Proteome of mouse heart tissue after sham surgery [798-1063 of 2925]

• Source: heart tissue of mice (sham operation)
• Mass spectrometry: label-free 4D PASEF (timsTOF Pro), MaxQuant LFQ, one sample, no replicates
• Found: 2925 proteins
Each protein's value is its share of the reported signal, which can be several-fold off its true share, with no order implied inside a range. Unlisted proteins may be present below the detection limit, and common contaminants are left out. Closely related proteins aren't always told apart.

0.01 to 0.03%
• Abcb8
• Abcd3
• Acot7
• Acox1
• Actr2
• Adh1
• Agk
• Ahcy
• Ak4
• Akr1b7
• Aldh1b1
• Aldh7a1
• Anxa11
• Anxa7
• Apoa4
• Apobec2
• Apoc3
• Apoe
• Arhgdib
• Arl8a
• Atad3a
• Btf3l4
• Bzw2
• Cacna2d1
• Cap1
• Capn2
• Capn6
• Cars2
• Cct4
• Cct6a
• Ces1c
• Clic1
• Clip1
• Cluh
• Col6a2
• Comt
• Cops8
• Coq10b
• Coq5
• Csrp1
• Cst3
• Cstb
• Cuta
• Dars1
• Ddost
• Ddx1
• Dglucy
• Dguok
• Dnaja2
• Dut
• Echdc2
• Echdc3
• Efhd2
• Eif1/Eif1b
• Eprs1
• Erh
• Ethe1
• Fblim1
• Fbn1
• Fech
• Fitm2
• Fkbp4
• Fxn
• Gk
• Glod4
• Glrx
• Gnas
• Gpc1
• Gpd1
• Gpd1l
• Gpd2
• Gpx4
• Gsn
• Gstm7
• Gstz1
• H1-3
• Hccs
• Hdlbp
• Hnrnpc
• Idh1
• Ipo5
• Iscu
• Itga7
• Itpa
• Kars1
• Ktn1
• Kyat1
• Lamb2
• Lmnb1
• Lnpep
• Lta4h
• Mavs
• Mcat
• Mfn1
• Mgll
• Mrpl30
• Mrpl44
• Mtpn
• Mtres1
• Nap1l4
• Ndufaf1
• Ndufaf4
• Nfs1
• Npepps
• Npm1
• Nudt8
• Oplah
• P01864, Ig gamma-2A chain C region secreted form
• Pa2g4
• Pacsin2
• Pacsin3
• Pcbp2
• Pdia6
• Perm1
• Pgls
• Pgm5
• Pitrm1
• Plpbp
• Pmpca
• Ppt1
• Prep
• Prkaca
• Prxl2b
• Psma1
• Psma5
• Psmb1
• Psmb3
• Psmb5
• Psmc3
• Psmd2
• Psmd3
• Psme1
• Ptges3
• Ptrh2
• Q8VE95, UPF0598 protein C8orf82 homolog
• Qars1
• Rab2a/Rab2b
• Rab5b
• Rab9a
• Rpl15
• Rpl26
• Rpl28
• Rpl37a
• Rpn1
• Rps21
• Rps23
• Sacm1l
• Sec13
• Sec22b
• Septin7
• Serpinh1
• Sgcd
• Sirt5
• Slmap
• Snd1
• Spryd4
• Spta1
• Sqor
• Stom
• Suox
• Syncrip
• Syne1
• Taldo1
• Tcap
• Tcp1
• Tigar
• Timm21
• Tmed10
• Tmed2
• Tmem11
• Tmem205
• Tom1
• Tpd52l2
• Tst
• Txnl1
• Txnrd2
• Ube2m
• Unc45b
• Usp5
• Vps26a
• Vps35
• Wars1

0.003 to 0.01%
• Acacb
• Acot9/Acot10
• Acp1
• Acsl6
• Actn1
• Acy3
• Ahsa1
• Aimp1
• Alad
• Ap2a1
• Arpc2
• Arpc4
• Asph
• Asrgl1
• Atp1b3
• Atpaf1
• Btf3
• Cap2
• Capns1
• Cav2
• Cfh
• Cisd2
• Cisd3
• Cltb
• Cmpk1
• Coa3
• Col15a1
• Cryz
• Dhrs11
• Dnaja4
• Dnajc11
• Dysf
• Eif2s3x
• Eif4a2
• Fbln5
• Fxr1
• Gart
• Gbe1
• Gpt
• Gpx3
• Gstm5
• H1-4
• Hnrnpf
• Iah1
• Insr
• Isg15
• Kif5b
• Kpnb1
• L2hgdh
• Lmcd1
• Mcts1/Mcts2
• Mix23
• Mmaa
• Mmab
• Ndufv3
• Nedd4
• Nqo2
• Nudt7
• Pafah1b1
• Palmd
• Parvb
• Picalm
• Podxl
• Ppm1b
• Psmc5
• Psmd13
• Psmd4
• Psmd7
• Rap1b
• Rdx
• Rida
• Rpl21
• Rpl36a
• Rps29
• Ruvbl1
• Shmt2
• Speg
• Tbcb
• Tbrg4
• Tmem65
• Tpp1
• Txndc17
• Ube2v2/Ube2v1
• Uchl3/Uchl4